# Proteins in cell pellets of a Megasphaera elsdenii and Anaerobutyricum hallii co-culture grown on fructose [1-204 of 1434]

Megasphaera elsdenii, a rumen bacterium known for fermenting lactate, was grown with Anaerobutyricum hallii in YCFA medium with fructose as the carbon source. A. hallii is a gut butyrate producer that can also use lactate. Cell-pellet proteins were fractionated by basic-pH reversed-phase chromatography and measured by label-free mass spectrometry.

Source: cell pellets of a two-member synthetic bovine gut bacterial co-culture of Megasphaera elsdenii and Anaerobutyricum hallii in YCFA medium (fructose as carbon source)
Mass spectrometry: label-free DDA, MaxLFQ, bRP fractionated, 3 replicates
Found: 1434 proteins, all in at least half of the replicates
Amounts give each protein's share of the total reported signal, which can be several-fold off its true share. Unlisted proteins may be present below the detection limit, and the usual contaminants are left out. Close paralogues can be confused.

| Rank | Id | Protein | Matched species | Amount (%) | Seen in |
| --- | --- | --- | --- | --- | --- |
| 1 | AVO74408.1 | NADP-specific glutamate dehydrogenase | Megasphaera elsdenii | 3.1 | 3/3 |
| 2 | AVO75048.1 | pyruvate:ferredoxin (flavodoxin) oxidoreductase | Megasphaera elsdenii | 3.1 | 3/3 |
| 3 | AVO75011.1 | outer membrane insertion signal | Megasphaera elsdenii | 3 | 3/3 |
| 4 | AVO74968.1 | acyl-CoA dehydrogenase, short-chain specific | Megasphaera elsdenii | 3 | 3/3 |
| 5 | AVO73524.1 | 3-hydroxybutyryl-CoA dehydrogenase | Megasphaera elsdenii | 2.7 | 3/3 |
| 6 | AVO73943.1 | pyruvate:ferredoxin (flavodoxin) oxidoreductase | Megasphaera elsdenii | 2.5 | 3/3 |
| 7 | AVO74620.1 | pyruvate:ferredoxin (flavodoxin) oxidoreductase | Megasphaera elsdenii | 2.3 | 3/3 |
| 8 | AVO73523.1 | crotonase | Megasphaera elsdenii | 2.3 | 3/3 |
| 9 | AVO74418.1 | elongation factor Tu | Megasphaera elsdenii | 2.2 | 3/3 |
| 10 | AVO74657.1 | acetyl-CoA C-acetyltransferase | Megasphaera elsdenii | 2.1 | 3/3 |
| 11 | AVO73558.1 | PLP-dependent aminotransferase family protein | Megasphaera elsdenii | 1.9 | 3/3 |
| 12 | AVO74656.1 | acetyl-CoA C-acetyltransferase | Megasphaera elsdenii | 1.8 | 3/3 |
| 13 | AVO74018.1 | 4-hydroxybutyryl-CoA dehydratase | Megasphaera elsdenii | 1.6 | 3/3 |
| 14 | etfB | Electron transfer flavoprotein subunit beta | Megasphaera elsdenii | 1.6 | 3/3 |
| 15 | AVO73846.1 | FprA family A-type flavoprotein | Megasphaera elsdenii | 1.3 | 3/3 |
| 16 | AVO74884.1 | FAD-binding oxidoreductase | Megasphaera elsdenii | 1.2 | 3/3 |
| 17 | AVO75038.1 | hypothetical protein C6362_08905 | Megasphaera elsdenii | 1 | 3/3 |
| 18 | AVO74508.1 | type I glyceraldehyde-3-phosphate dehydrogenase | Megasphaera elsdenii | 0.91 | 3/3 |
| 19 | AVO74144.1 | flagellar motor protein MotB | Megasphaera elsdenii | 0.71 | 3/3 |
| 20 | AVO75593.1 | glycerol kinase | Megasphaera elsdenii | 0.7 | 3/3 |
| 21 | AVO74322.1 | phosphate acetyltransferase | Megasphaera elsdenii | 0.66 | 3/3 |
| 22 | AVO74289.1 | hypothetical protein C6362_04670 | Megasphaera elsdenii | 0.6 | 3/3 |
| 23 | AVO74305.1 | FAD-dependent oxidoreductase | Megasphaera elsdenii | 0.59 | 3/3 |
| 24 | AVO75195.1 | F0F1 ATP synthase subunit beta | Megasphaera elsdenii | 0.57 | 3/3 |
| 25 | AVO74417.1 | elongation factor G | Megasphaera elsdenii | 0.56 | 3/3 |
| 26 | AVO74243.1 | dinitrogenase iron-molybdenum cofactor biosynthesis protein | Megasphaera elsdenii | 0.55 | 3/3 |
| 27 | AVO75295.1 | HU family DNA-binding protein | Megasphaera elsdenii | 0.51 | 3/3 |
| 28 | AVO73689.1 | chaperonin GroEL | Megasphaera elsdenii | 0.47 | 3/3 |
| 29 | AVO74075.1 | 50S ribosomal protein L10 | Megasphaera elsdenii | 0.44 | 3/3 |
| 30 | AVO74088.1 | 4-hydroxybutyrate CoA-transferase | Megasphaera elsdenii | 0.44 | 3/3 |
| 31 | AVO74301.1 | (Fe-S)-binding protein | Megasphaera elsdenii | 0.43 | 3/3 |
| 32 | AVO74883.1 | lactate permease | Megasphaera elsdenii | 0.42 | 3/3 |
| 33 | AVO75044.1 | acetate kinase | Megasphaera elsdenii | 0.41 | 3/3 |
| 34 | AVO74300.1 | lactate utilization protein C | Megasphaera elsdenii | 0.4 | 3/3 |
| 35 | AVO74047.1 | hypothetical protein C6362_03280 | Megasphaera elsdenii | 0.4 | 3/3 |
| 36 | AVO75334.1 | 6,7-dimethyl-8-ribityllumazine synthase | Megasphaera elsdenii | 0.38 | 3/3 |
| 37 | AVO73519.1 | molecular chaperone DnaK | Megasphaera elsdenii | 0.38 | 3/3 |
| 38 | AVO73842.1 | electron transport complex subunit RsxC | Megasphaera elsdenii | 0.37 | 3/3 |
| 39 | WP_044921142.1 | electron transfer flavoprotein subunit alpha/FixB family protein |  | 0.37 | 3/3 |
| 40 | AVO73850.1 | universal stress protein | Megasphaera elsdenii | 0.37 | 3/3 |
| 41 | AVO73717.1 | IMP dehydrogenase | Megasphaera elsdenii | 0.36 | 3/3 |
| 42 | WP_096241303.1 | propanediol/glycerol family dehydratase large subunit | Anaerobutyricum hallii | 0.34 | 3/3 |
| 43 | AVO74295.1 | FAD/NAD(P)-binding oxidoreductase | Megasphaera elsdenii | 0.33 | 3/3 |
| 44 | AVO73965.1 | 3-deoxy-7-phosphoheptulonate synthase | Megasphaera elsdenii | 0.33 | 3/3 |
| 45 | AVO73865.1 | basic amino acid ABC transporter substrate-binding protein | Megasphaera elsdenii | 0.33 | 3/3 |
| 46 | WP_021907063.1 | propanediol utilization microcompartment protein PduB |  | 0.32 | 3/3 |
| 47 | AVO74033.1 | regulator | Megasphaera elsdenii | 0.32 | 3/3 |
| 48 | WP_096239477.1 | type I glyceraldehyde-3-phosphate dehydrogenase |  | 0.32 | 3/3 |
| 49 | AVO74582.1 | bifunctional 4-hydroxy-3-methylbut-2-enyl diphosphate reductase/30S ribosomal protein S1 | Megasphaera elsdenii | 0.32 | 3/3 |
| 50 | AVO75282.1 | 30S ribosomal protein S2 | Megasphaera elsdenii | 0.32 | 3/3 |
| 51 | AVO73867.1 | basic amino acid ABC transporter substrate-binding protein | Megasphaera elsdenii | 0.31 | 3/3 |
| 52 | AVO75193.1 | F0F1 ATP synthase subunit alpha | Megasphaera elsdenii | 0.31 | 3/3 |
| 53 | AVO74970.1 | electron transfer flavoprotein subunit alpha/FixB family protein | Megasphaera elsdenii | 0.31 | 3/3 |
| 54 | AVO75013.1 | ribosome-associated translation inhibitor RaiA | Megasphaera elsdenii | 0.3 | 3/3 |
| 55 | AVO74450.1 | DNA-directed RNA polymerase subunit alpha | Megasphaera elsdenii | 0.3 | 3/3 |
| 56 | AVO74805.1 | trigger factor | Megasphaera elsdenii | 0.3 | 3/3 |
| 57 | AVO74959.1 | Fe-S cluster assembly ATPase SufC | Megasphaera elsdenii | 0.3 | 3/3 |
| 58 | AVO73690.1 | co-chaperone GroES | Megasphaera elsdenii | 0.3 | 3/3 |
| 59 | AVO74792.1 | cell division protein FtsZ | Megasphaera elsdenii | 0.3 | 3/3 |
| 60 | AVO75202.1 | manganese-dependent inorganic pyrophosphatase | Megasphaera elsdenii | 0.29 | 3/3 |
| 61 | AVO75468.1 | DUF541 domain-containing protein | Megasphaera elsdenii | 0.28 | 3/3 |
| 62 | WP_014016799.1 | class II fructose-1,6-bisphosphate aldolase |  | 0.28 | 3/3 |
| 63 | AVO73819.1 | BREX-3 system P-loop-containing protein BrxF | Megasphaera elsdenii | 0.28 | 3/3 |
| 64 | AVO73923.1 | rubrerythrin family protein | Megasphaera elsdenii | 0.28 | 3/3 |
| 65 | AVO74413.1 | DNA-directed RNA polymerase subunit beta' | Megasphaera elsdenii | 0.27 | 3/3 |
| 66 | CS5D02G425100.1.cds1 |  |  | 0.27 | 3/3 |
| 67 | WP_096241211.1 | elongation factor Tu | Anaerobutyricum hallii | 0.26 | 3/3 |
| 68 | AVO74960.1 | Fe-S cluster assembly protein SufB | Megasphaera elsdenii | 0.26 | 3/3 |
| 69 | AVO74101.1 | butyryl-CoA:acetate CoA-transferase | Megasphaera elsdenii | 0.26 | 3/3 |
| 70 | AVO75283.1 | translation elongation factor Ts | Megasphaera elsdenii | 0.26 | 3/3 |
| 71 | WP_014015309.1 | acetyl-CoA hydrolase/transferase family protein | Megasphaera elsdenii | 0.25 | 3/3 |
| 72 | AVO74125.1 | desulfoferrodoxin | Megasphaera elsdenii | 0.25 | 3/3 |
| 73 | AVO74036.1 | ATP-binding protein | Megasphaera elsdenii | 0.25 | 3/3 |
| 74 | AVO74387.1 | elongation factor Tu | Megasphaera elsdenii | 0.25 | 3/3 |
| 75 | AVO74089.1 | elongation factor G | Megasphaera elsdenii | 0.24 | 3/3 |
| 76 | AVO74181.1 | phosphoenolpyruvate--protein phosphotransferase | Megasphaera elsdenii | 0.24 | 3/3 |
| 77 | AVO74425.1 | 50S ribosomal protein L2 | Megasphaera elsdenii | 0.24 | 3/3 |
| 78 | AVO73725.1 | phosphoenolpyruvate synthase | Megasphaera elsdenii | 0.24 | 3/3 |
| 79 | AVO73554.1 | cold shock domain-containing protein | Megasphaera elsdenii | 0.24 | 3/3 |
| 80 | AVO74287.1 | pyruvate kinase | Megasphaera elsdenii | 0.24 | 3/3 |
| 81 | AVO74046.1 | GGGtGRT protein | Megasphaera elsdenii | 0.23 | 3/3 |
| 82 | CS5B02G162800.1 |  |  | 0.22 | 3/3 |
| 83 | WP_096241301.1 | diol dehydratase small subunit | Anaerobutyricum hallii | 0.22 | 3/3 |
| 84 | AVO73789.1 | argininosuccinate synthase | Megasphaera elsdenii | 0.22 | 3/3 |
| 85 | AVO74296.1 | NAD(P)/FAD-dependent oxidoreductase | Megasphaera elsdenii | 0.21 | 3/3 |
| 86 | WP_096238950.1 | acetyl-CoA C-acetyltransferase |  | 0.21 | 3/3 |
| 87 | AVO75285.1 | ribosome recycling factor | Megasphaera elsdenii | 0.21 | 3/3 |
| 88 | AVO74635.1 | elongation factor P | Megasphaera elsdenii | 0.21 | 3/3 |
| 89 | AVO73840.1 | RnfABCDGE type electron transport complex subunit G | Megasphaera elsdenii | 0.2 | 3/3 |
| 90 | AVO74511.1 | phosphoglycerate kinase | Megasphaera elsdenii | 0.2 | 3/3 |
| 91 | WP_021907837.1 | 30S ribosomal protein S5 |  | 0.2 | 3/3 |
| 92 | AVO74962.1 | SufS family cysteine desulfurase | Megasphaera elsdenii | 0.19 | 3/3 |
| 93 | WP_096239028.1 | pyruvate:ferredoxin (flavodoxin) oxidoreductase | Anaerobutyricum hallii | 0.19 | 3/3 |
| 94 | AVO74512.1 | triose-phosphate isomerase | Megasphaera elsdenii | 0.19 | 3/3 |
| 95 | AVO73884.1 | glucose-6-phosphate isomerase | Megasphaera elsdenii | 0.18 | 3/3 |
| 96 | AVO74180.1 | HPr family phosphocarrier protein | Megasphaera elsdenii | 0.18 | 3/3 |
| 97 | AVO74429.1 | 50S ribosomal protein L16 | Megasphaera elsdenii | 0.18 | 3/3 |
| 98 | AVO73844.1 | CTP synthase | Megasphaera elsdenii | 0.18 | 3/3 |
| 99 | AVO74566.1 | transketolase | Megasphaera elsdenii | 0.18 | 3/3 |
| 100 | AVO73685.1 | RidA family protein | Megasphaera elsdenii | 0.17 | 3/3 |
| 101 | AVO73495.1 | hydrogenase | Megasphaera elsdenii | 0.17 | 3/3 |
| 102 | AVO75064.1 | polyribonucleotide nucleotidyltransferase | Megasphaera elsdenii | 0.17 | 3/3 |
| 103 | AVO74031.1 | serine dehydratase subunit alpha family protein | Megasphaera elsdenii | 0.16 | 3/3 |
| 104 | AVO74961.1 | SufD family Fe-S cluster assembly protein | Megasphaera elsdenii | 0.16 | 3/3 |
| 105 | AVO74290.1 | hydroxylamine reductase | Megasphaera elsdenii | 0.16 | 3/3 |
| 106 | AVO73761.1 | beta-ketoacyl-[acyl-carrier-protein] synthase II | Megasphaera elsdenii | 0.16 | 3/3 |
| 107 | AVO73757.1 | acyl-CoA dehydrogenase | Megasphaera elsdenii | 0.16 | 3/3 |
| 108 | WP_096240983.1 | FAD-dependent oxidoreductase | Anaerobutyricum hallii | 0.15 | 3/3 |
| 109 | AVO74225.1 | oligopeptide transporter, OPT family | Megasphaera elsdenii | 0.15 | 3/3 |
| 110 | WP_096239088.1 | ABC transporter substrate-binding protein | Anaerobutyricum hallii | 0.15 | 3/3 |
| 111 | AVO74381.1 | RNase J family beta-CASP ribonuclease | Megasphaera elsdenii | 0.15 | 3/3 |
| 112 | AVO73736.1 | LL-diaminopimelate aminotransferase | Megasphaera elsdenii | 0.15 | 3/3 |
| 113 | AVO74625.1 | 30S ribosomal protein S4 | Megasphaera elsdenii | 0.14 | 3/3 |
| 114 | WP_073106970.1 | FAD-dependent oxidoreductase |  | 0.14 | 3/3 |
| 115 | CCC72481.1 | serine transporter | Megasphaera elsdenii | 0.14 | 3/3 |
| 116 | AVO74448.1 | 30S ribosomal protein S13 | Megasphaera elsdenii | 0.14 | 3/3 |
| 117 | AVO74423.1 | 50S ribosomal protein L4 | Megasphaera elsdenii | 0.14 | 3/3 |
| 118 | AVO74226.1 | beta-Ala-His dipeptidase | Megasphaera elsdenii | 0.14 | 3/3 |
| 119 | AVO73821.1 | lysine--tRNA ligase | Megasphaera elsdenii | 0.13 | 3/3 |
| 120 | AVO75322.1 | methionine adenosyltransferase | Megasphaera elsdenii | 0.13 | 3/3 |
| 121 | AVO75439.1 | phosphoribosylformylglycinamidine cyclo-ligase | Megasphaera elsdenii | 0.13 | 3/3 |
| 122 | AVO73670.1 | L-lactate dehydrogenase | Megasphaera elsdenii | 0.13 | 3/3 |
| 123 | AVO75179.1 | glutamine synthetase | Megasphaera elsdenii | 0.13 | 3/3 |
| 124 | WP_096239004.1 | glycerol kinase GlpK | Anaerobutyricum hallii | 0.13 | 3/3 |
| 125 | WP_021907072.1 | aldehyde dehydrogenase EutE |  | 0.13 | 3/3 |
| 126 | AVO73480.1 | translational GTPase TypA | Megasphaera elsdenii | 0.13 | 3/3 |
| 127 | WP_014015631.1 | iron-containing alcohol dehydrogenase family protein | Megasphaera elsdenii | 0.12 | 3/3 |
| 128 | AVO74016.1 | hypothetical protein C6362_03115 | Megasphaera elsdenii | 0.12 | 3/3 |
| 129 | AVO74436.1 | 30S ribosomal protein S8 | Megasphaera elsdenii | 0.12 | 3/3 |
| 130 | WP_005344403.1 | propanediol utilization microcompartment protein PduA |  | 0.12 | 3/3 |
| 131 | AVO74297.1 | DUF1667 domain-containing protein | Megasphaera elsdenii | 0.12 | 3/3 |
| 132 | AVO73949.1 | ribose-phosphate pyrophosphokinase | Megasphaera elsdenii | 0.12 | 3/3 |
| 133 | AVO74689.1 | methylmalonyl-CoA carboxyltransferase | Megasphaera elsdenii | 0.11 | 3/3 |
| 134 | AVO75253.1 | formate--tetrahydrofolate ligase | Megasphaera elsdenii | 0.11 | 3/3 |
| 135 | AVO75184.1 | PFL family protein | Megasphaera elsdenii | 0.11 | 3/3 |
| 136 | AVO75116.1 | glucose-1-phosphate adenylyltransferase | Megasphaera elsdenii | 0.11 | 3/3 |
| 137 | WP_021907831.1 | 30S ribosomal protein S3 |  | 0.11 | 3/3 |
| 138 | AVO74428.1 | 30S ribosomal protein S3 | Megasphaera elsdenii | 0.11 | 3/3 |
| 139 | AVO74231.1 | phosphoribosylformylglycinamidine synthase | Megasphaera elsdenii | 0.11 | 3/3 |
| 140 | AVO74197.1 | hypothetical protein C6362_04165 | Megasphaera elsdenii | 0.11 | 3/3 |
| 141 | AVO74575.1 | ribonuclease Y | Megasphaera elsdenii | 0.11 | 3/3 |
| 142 | WP_021907828.1 | 50S ribosomal protein L4 |  | 0.11 | 3/3 |
| 143 | AVO74836.1 | S-layer homology domain-containing protein | Megasphaera elsdenii | 0.11 | 3/3 |
| 144 | AVO73854.1 | universal stress protein | Megasphaera elsdenii | 0.11 | 3/3 |
| 145 | AVO73709.1 | pyruvate carboxylase | Megasphaera elsdenii | 0.11 | 3/3 |
| 146 | AVO74201.1 | adenylosuccinate synthase | Megasphaera elsdenii | 0.11 | 3/3 |
| 147 | WP_014015875.1 | outer membrane protein assembly factor | Megasphaera elsdenii | 0.11 | 3/3 |
| 148 | AVO75182.1 | alpha-D-glucose phosphate-specific phosphoglucomutase | Megasphaera elsdenii | 0.11 | 3/3 |
| 149 | WP_021906549.1 | 50S ribosomal protein L1 |  | 0.1 | 3/3 |
| 150 | WP_021907834.1 | 50S ribosomal protein L5 |  | 0.1 | 3/3 |
| 151 | AVO74074.1 | 50S ribosomal protein L7/L12 | Megasphaera elsdenii | 0.1 | 3/3 |
| 152 | AVO74211.1 | hydroxyacid dehydrogenase | Megasphaera elsdenii | 0.1 | 3/3 |
| 153 | WP_005346657.1 | ketol-acid reductoisomerase | Anaerobutyricum hallii | 0.1 | 3/3 |
| 154 | WP_096238951.1 | enoyl-CoA hydratase | Anaerobutyricum hallii | 0.1 | 3/3 |
| 155 | AVO74807.1 | ATP-dependent Clp protease ATP-binding subunit ClpX | Megasphaera elsdenii | 0.1 | 3/3 |
| 156 | WP_021906452.1 | electron transfer flavoprotein subunit beta/FixA family protein | Anaerobutyricum hallii | 0.099 | 3/3 |
| 157 | AVO73494.1 | 50S ribosomal protein L21 | Megasphaera elsdenii | 0.099 | 3/3 |
| 158 | AVO74306.1 | ferredoxin family protein | Megasphaera elsdenii | 0.099 | 3/3 |
| 159 | AVO74813.1 | alanine--tRNA ligase | Megasphaera elsdenii | 0.098 | 3/3 |
| 160 | AVO75177.1 | 30S ribosomal protein S21 | Megasphaera elsdenii | 0.097 | 2/3 |
| 161 | AVO73590.1 | cysteine--tRNA ligase | Megasphaera elsdenii | 0.096 | 3/3 |
| 162 | AVO73963.1 | 3-dehydroquinate synthase | Megasphaera elsdenii | 0.096 | 3/3 |
| 163 | AVO74874.1 | diaminopimelate decarboxylase | Megasphaera elsdenii | 0.096 | 3/3 |
| 164 | AVO75063.1 | 30S ribosomal protein S15 | Megasphaera elsdenii | 0.096 | 3/3 |
| 165 | AVO75058.1 | aspartate--tRNA ligase | Megasphaera elsdenii | 0.096 | 3/3 |
| 166 | AVO73961.1 | chorismate synthase | Megasphaera elsdenii | 0.095 | 3/3 |
| 167 | AVO73960.1 | shikimate dehydrogenase | Megasphaera elsdenii | 0.095 | 3/3 |
| 168 | WP_005343419.1 | 3-hydroxybutyryl-CoA dehydrogenase |  | 0.094 | 3/3 |
| 169 | AVO75191.1 | ATP synthase F0 subunit B | Megasphaera elsdenii | 0.092 | 3/3 |
| 170 | AVO73876.1 | cell division protein SepF | Megasphaera elsdenii | 0.092 | 3/3 |
| 171 | AVO74076.1 | 50S ribosomal protein L1 | Megasphaera elsdenii | 0.092 | 3/3 |
| 172 | WP_096241302.1 | propanediol/glycerol family dehydratase medium subunit | Anaerobutyricum hallii | 0.09 | 3/3 |
| 173 | AVO74646.1 | arginine repressor | Megasphaera elsdenii | 0.09 | 3/3 |
| 174 | AVO74804.1 | phenylalanine--tRNA ligase subunit beta | Megasphaera elsdenii | 0.089 | 3/3 |
| 175 | AVO74491.1 | carbamoyl-phosphate synthase large subunit | Megasphaera elsdenii | 0.089 | 3/3 |
| 176 | AVO73710.1 | nitroreductase family protein | Megasphaera elsdenii | 0.089 | 3/3 |
| 177 | AVO73564.1 | translation initiation factor IF-2 | Megasphaera elsdenii | 0.088 | 3/3 |
| 178 | AVO75194.1 | ATP synthase F1 subunit gamma | Megasphaera elsdenii | 0.087 | 3/3 |
| 179 | AVO74911.1 | uracil phosphoribosyltransferase | Megasphaera elsdenii | 0.086 | 3/3 |
| 180 | AVO74754.1 | thioesterase | Megasphaera elsdenii | 0.086 | 3/3 |
| 181 | AVO74086.1 | phosphopyruvate hydratase | Megasphaera elsdenii | 0.085 | 3/3 |
| 182 | AVO73684.1 | CBS domain-containing protein | Megasphaera elsdenii | 0.085 | 3/3 |
| 183 | AVO75102.1 | electron transfer flavoprotein beta subunit/FixA family protein | Megasphaera elsdenii | 0.084 | 3/3 |
| 184 | AVO74416.1 | 30S ribosomal protein S7 | Megasphaera elsdenii | 0.084 | 3/3 |
| 185 | AVO75103.1 | electron transfer flavoprotein subunit alpha/FixB family protein | Megasphaera elsdenii | 0.084 | 3/3 |
| 186 | WP_005350609.1 | triose-phosphate isomerase |  | 0.083 | 3/3 |
| 187 | AVO74061.1 | methionine--tRNA ligase | Megasphaera elsdenii | 0.082 | 3/3 |
| 188 | AVO73682.1 | glutamine-hydrolyzing GMP synthase | Megasphaera elsdenii | 0.082 | 3/3 |
| 189 | AVO75320.1 | bifunctional phosphopantothenoylcysteine decarboxylase/phosphopantothenate--cysteine ligase CoaBC | Megasphaera elsdenii | 0.082 | 3/3 |
| 190 | AVO75227.1 | flavodoxin family protein | Megasphaera elsdenii | 0.082 | 3/3 |
| 191 | AVO74451.1 | 50S ribosomal protein L17 | Megasphaera elsdenii | 0.081 | 3/3 |
| 192 | AVO73835.1 | Lrp/AsnC family transcriptional regulator | Megasphaera elsdenii | 0.08 | 3/3 |
| 193 | AVO74554.1 | TolC family protein | Megasphaera elsdenii | 0.08 | 3/3 |
| 194 | WP_005347549.1 | 50S ribosomal protein L18 |  | 0.08 | 3/3 |
| 195 | WP_096241174.1 | substrate-binding domain-containing protein | Anaerobutyricum hallii | 0.079 | 3/3 |
| 196 | AVO74443.1 | adenylate kinase | Megasphaera elsdenii | 0.079 | 3/3 |
| 197 | AVO75530.1 | ATP-dependent protease ATPase subunit HslU | Megasphaera elsdenii | 0.079 | 3/3 |
| 198 | AVO73591.1 | glutamate--tRNA ligase | Megasphaera elsdenii | 0.079 | 3/3 |
| 199 | AVO74573.1 | recombinase RecA | Megasphaera elsdenii | 0.078 | 3/3 |
| 200 | WP_096241090.1 | 50S ribosomal protein L10 | Anaerobutyricum hallii | 0.078 | 3/3 |
| 201 | AVO73518.1 | molecular chaperone DnaJ | Megasphaera elsdenii | 0.077 | 3/3 |
| 202 | AVO73841.1 | RnfABCDGE type electron transport complex subunit D | Megasphaera elsdenii | 0.077 | 3/3 |
| 203 | AVO74439.1 | 30S ribosomal protein S5 | Megasphaera elsdenii | 0.077 | 3/3 |
| 204 | AVO74929.1 | isoleucine--tRNA ligase | Megasphaera elsdenii | 0.076 | 3/3 |

Megasphaera proteins dominate the top: several pyruvate:ferredoxin oxidoreductases, butyrate-pathway enzymes, 4-hydroxybutyryl-CoA dehydratase, and lactate permease with lactate utilization protein C. Anaerobutyricum hallii is represented by entries such as a propanediol/glycerol dehydratase large subunit and the microcompartment shell protein PduB.